**Acidic leucine-rich nuclear phosphoprotein 32 family member (ANP32E), Felis catus**

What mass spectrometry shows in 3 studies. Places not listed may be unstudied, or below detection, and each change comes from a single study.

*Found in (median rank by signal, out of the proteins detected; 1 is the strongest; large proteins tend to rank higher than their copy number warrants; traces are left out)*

renal cortex  #1100 of 2600 (1 study)
blood serum  #890 of 1600 (1 study)
oocytes  #1400 of 3200 (1 study)
renal medulla  #1200 of 2400 (1 study)